# Cathepsin B (B4DL49), Homo sapiens

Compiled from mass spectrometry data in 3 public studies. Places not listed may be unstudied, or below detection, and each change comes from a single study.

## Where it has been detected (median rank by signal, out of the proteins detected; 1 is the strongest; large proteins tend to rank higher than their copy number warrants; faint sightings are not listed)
vagina (microbial community with Homo sapiens); no. 230 of 520 (1 study)
HMC3 cells; no. 1000 of 8200 (1 study)

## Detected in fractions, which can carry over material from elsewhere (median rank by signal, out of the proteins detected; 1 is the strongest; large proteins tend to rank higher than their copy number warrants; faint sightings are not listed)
HaCaT cells, culture medium; no. 75 of 1100 (1 study)
A431 cells, culture medium; no. 270 of 1100 (1 study)